Protein content of the mouse ventral tegmental area (C3H/HeJ, sub-chronic nicotine study) [1-334 of 1671]

Ventral tegmental area punches were taken from male and female C3H/HeJ mice after a six-day conditioned place preference procedure with alternating-day subcutaneous nicotine or saline injections. This midbrain region contains the dopamine neurons that signal reward. The ranking pools both sexes and treatments.

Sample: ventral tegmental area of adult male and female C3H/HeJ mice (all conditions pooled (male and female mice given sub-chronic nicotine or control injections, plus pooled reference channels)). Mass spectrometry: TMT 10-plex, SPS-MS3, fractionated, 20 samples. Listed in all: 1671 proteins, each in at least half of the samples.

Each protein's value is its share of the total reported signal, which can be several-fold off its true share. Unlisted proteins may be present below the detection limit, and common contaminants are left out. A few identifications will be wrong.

1. Tuba1b	3.4%
2. Atp1a3	2.7%
3. Actb	1.8%
4. Tubb4b	1.6%
5. Dpysl2	1.3%
6. Tubb3	1.2%
7. Sptan1	1.1%
8. Gapdh	1.1%
9. Atp5f1b	1.1%
10. Mbp	1%
11. Ckb	0.96%
12. Sptbn1	0.94%
13. Nefm	0.88%
14. Eno1	0.84%
15. Atp1a2	0.83%
16. Cltc	0.8%
17. Hspa8	0.8%
18. Cnp	0.79%
19. Atp5f1a	0.77%
20. Basp1	0.74%
21. Pkm	0.7%
22. Aldoa	0.65%
23. Plp1	0.64%
24. Mdh2	0.63%
25. Nefl	0.61%
26. Map1a	0.59%
27. Aco2	0.57%
28. Atp1b1	0.57%
29. Gap43	0.55%
30. Hsp90ab1	0.55%
31. Stxbp1	0.55%
32. Ncam1	0.5%
33. Nsf	0.49%
34. Glul	0.47%
35. Ywhae	0.47%
36. Ldhb	0.45%
37. Dync1h1	0.45%
38. Map6	0.44%
39. Map2	0.43%
40. Ina	0.43%
41. Hk1	0.43%
42. Slc25a4	0.41%
43. Glud1	0.4%
44. Pgam1	0.4%
45. Slc1a2	0.39%
46. Epb41l3	0.39%
47. Nefh	0.38%
48. Mdh1	0.38%
49. Tubb2a	0.37%
50. Ywhaz	0.35%
51. Got2	0.34%
52. Abat	0.32%
53. Gnao1	0.31%
54. Map1b	0.31%
55. Syn1	0.3%
56. Hspd1	0.3%
57. Snap25	0.3%
58. Gnb1	0.3%
59. Aldoc	0.29%
60. Ywhag	0.29%
61. Stx1b	0.29%
62. Cox5b	0.28%
63. Tubb4a	0.28%
64. Atp6v1a	0.27%
65. Ckmt1	0.27%
66. Vdac1	0.27%
67. Hist1h2bp/H2bc12/H2bc3/…	0.27%
68. Tpi1	0.26%
69. Dnm1	0.26%
70. Pgk1	0.26%
71. Uqcrc2	0.26%
72. Cs	0.25%
73. Dpysl3	0.25%
74. Immt	0.24%
75. Ap2b1	0.24%
76. Plec	0.24%
77. Gpi	0.24%
78. Eno2	0.24%
79. Gdi1	0.24%
80. Hspa4	0.24%
81. Tuba4a	0.23%
82. Sucla2	0.22%
83. Mapt	0.22%
84. Pacsin1	0.22%
85. Slc6a11	0.22%
86. Cntn1	0.22%
87. Atp6v1b2	0.22%
88. Cfl1	0.22%
89. Ppia	0.22%
90. Prdx5	0.22%
91. Ap2a1	0.21%
92. Vsnl1	0.21%
93. Uchl1	0.21%
94. Ank2	0.2%
95. Slc25a5	0.2%
96. Sod1	0.2%
97. Eef1a2	0.2%
98. Atp2b2	0.19%
99. Gstm1	0.19%
100. Calm3/Calm2/Calm1	0.19%
101. Ndufs1	0.19%
102. Idh3a	0.19%
103. Fh	0.19%
104. Qdpr	0.18%
105. Atp5f1c	0.18%
106. Mog	0.18%
107. Uba1	0.18%
108. Hspa12a	0.18%
109. Stip1	0.18%
110. Cend1	0.17%
111. Pdhb	0.17%
112. Cox4i1	0.17%
113. Acat1	0.17%
114. Atp1a1	0.17%
115. Ahcyl1	0.17%
116. Cadm3	0.17%
117. Atp5pd	0.17%
118. Ca2	0.17%
119. Acta1/Actc1/Actg2/…	0.17%
120. Sdha	0.16%
121. Aldh5a1	0.16%
122. Hsp90aa1	0.16%
123. Hspa4l	0.16%
124. Pdha1	0.16%
125. Vcp	0.16%
126. Tkt	0.16%
127. Park7	0.16%
128. Uqcrc1	0.16%
129. Atp5pf	0.16%
130. H4c1	0.15%
131. Pfkm	0.15%
132. Pygb	0.15%
133. Hba	0.15%
134. Vdac2	0.15%
135. Syn2	0.15%
136. Atp6v0a1	0.15%
137. Rab1a	0.15%
138. Marcks	0.15%
139. Bcas1	0.15%
140. Syp	0.15%
141. Gpm6a	0.14%
142. Dlat	0.14%
143. Camk2g	0.14%
144. Tnr	0.14%
145. Cox5a	0.14%
146. Prdx1	0.14%
147. Crmp1	0.14%
148. Hspe1	0.14%
149. Tagln3	0.14%
150. Snca	0.14%
151. Slc25a12	0.14%
152. Pebp1	0.14%
153. Rab3a	0.13%
154. Hnrnpa2b1	0.13%
155. Canx	0.13%
156. Ywhah	0.13%
157. Sod2	0.13%
158. Septin7	0.13%
159. Hspa9	0.13%
160. Cand1	0.12%
161. Ywhab	0.12%
162. Gnb2	0.12%
163. Cct8	0.12%
164. Snap91	0.12%
165. Pcsk1n	0.12%
166. Anxa5	0.12%
167. Nfasc	0.12%
168. Ndufa4	0.12%
169. Pgm1	0.12%
170. Epb41l1	0.12%
171. Pdia3	0.12%
172. Nptn	0.11%
173. Ogdh	0.11%
174. Nme1	0.11%
175. Aldh1l1	0.11%
176. Septin5	0.11%
177. Rtn1	0.11%
178. Hbb-b2	0.11%
179. Bin1	0.11%
180. Ywhaq	0.11%
181. Ldha	0.11%
182. Myh10	0.11%
183. Ncdn	0.11%
184. Uqcrb	0.11%
185. Ndufv1	0.11%
186. Otub1	0.11%
187. Rac1	0.11%
188. Cadps	0.11%
189. Hsph1	0.11%
190. Fasn	0.11%
191. Idh1	0.11%
192. Opa1	0.11%
193. Acly	0.11%
194. Idh3g	0.1%
195. Tufm	0.1%
196. H1-3	0.1%
197. Hsp90b1	0.1%
198. Dpysl4	0.1%
199. Atp1b2	0.1%
200. Tf	0.1%
201. Got1	0.1%
202. Ppp2r1a	0.1%
203. Uqcrfs1	0.1%
204. Synj1	0.1%
205. Hadha	0.1%
206. Ndufa7	0.1%
207. Arhgdia	0.1%
208. Ppp3ca	0.1%
209. Cyc1	0.1%
210. Atp5pb	0.099%
211. Cisd1	0.099%
212. Cldn11	0.099%
213. Gatd3	0.098%
214. Dld	0.098%
215. Slc25a3	0.098%
216. Acsl6	0.097%
217. Dpysl5	0.097%
218. Epb41l2	0.097%
219. Slc3a2	0.097%
220. Rtn4	0.096%
221. Tppp	0.096%
222. Add1	0.096%
223. Calb2	0.096%
224. Pura	0.096%
225. Myo5a	0.096%
226. Palm	0.095%
227. Gltp	0.095%
228. Npepps	0.094%
229. Eef2	0.094%
230. Mt3	0.094%
231. Dbi	0.094%
232. Fscn1	0.093%
233. Ran/Rasl2-9	0.093%
234. Calr	0.093%
235. Pfkp	0.092%
236. Napb	0.092%
237. Atp6v0d1	0.092%
238. Amph	0.091%
239. Suclg1	0.091%
240. Scg2	0.091%
241. Gpd2	0.09%
242. Syt1	0.09%
243. Ncam2	0.09%
244. Mag	0.089%
245. Rufy3	0.089%
246. Sfxn3	0.089%
247. Cplx1	0.089%
248. Hspa5	0.087%
249. Anxa6	0.087%
250. Atp6v1h	0.087%
251. Aars1	0.086%
252. Atp6v1e1	0.086%
253. Wdr1	0.084%
254. Vamp2	0.084%
255. Glod4	0.084%
256. Dctn2	0.083%
257. Atp6v1c1	0.083%
258. Cox6b1	0.082%
259. Slc12a2	0.082%
260. Psap	0.082%
261. Phgdh	0.082%
262. Stmn1	0.082%
263. Tomm70	0.081%
264. Gng12	0.081%
265. Cap1	0.081%
266. Gja1	0.081%
267. Cox7c	0.08%
268. Vdac3	0.08%
269. Pygm	0.08%
270. Sh3gl2	0.08%
271. Pc	0.079%
272. Fkbp1a	0.078%
273. Gng2	0.078%
274. Ddah1	0.078%
275. Cltb	0.078%
276. Ndufa9	0.078%
277. Napg	0.078%
278. Prkar2b	0.078%
279. Sirt2	0.078%
280. Prdx2	0.077%
281. Map4	0.076%
282. Phb2	0.076%
283. Pdxk	0.076%
284. Mapk1	0.075%
285. Pcp4	0.075%
286. H2ax/H2aj/H2ac20/…	0.075%
287. Gnai2	0.075%
288. Sv2a	0.075%
289. Scrn1	0.075%
290. Eef1a1	0.073%
291. Aak1	0.073%
292. Sncg	0.073%
293. Lasp1	0.072%
294. Ndufs3	0.072%
295. Etfa	0.072%
296. Tubb5	0.072%
297. Hnrnpk	0.072%
298. Ndrg2	0.071%
299. Atp2a2	0.071%
300. Gad2	0.071%
301. Phb1	0.071%
302. Tmod2	0.071%
303. Cct4	0.071%
304. Tpm3	0.071%
305. Eif4a2	0.071%
306. Csrp1	0.069%
307. Rps27a/Uba52/Ubb/…	0.067%
308. Clta	0.067%
309. Cmpk1	0.067%
310. Cct7	0.067%
311. Ndufa10	0.067%
312. Atp5po	0.066%
313. Caskin1	0.066%
314. Cadm4	0.066%
315. Lsamp	0.066%
316. Vapb	0.066%
317. Vat1l	0.065%
318. Arf1/Arf3/Arf2	0.065%
319. Thy1	0.065%
320. Rab7a	0.065%
321. Psma7/Psma8	0.065%
322. Ak1	0.065%
323. Slc4a4	0.065%
324. Ndufv2	0.064%
325. Tppp3	0.064%
326. Tspan2	0.064%
327. Rps3a	0.064%
328. H1-0	0.064%
329. Rps3	0.063%
330. Bsn	0.063%
331. Oxct1	0.063%
332. Cct5	0.063%
333. Dctn1	0.063%
334. Fis1	0.063%

Besides the usual tubulins, actin and the neuronal sodium pump Atp1a3, the upper ranks include the neuronal tubulin Tubb3, all three neurofilament subunits and alpha-internexin. Myelin basic protein, Plp1 and Cnp are also high, consistent with axon-rich midbrain tissue. The 20 channels come from 16 mice; the other four are pooled reference mixes of the same samples.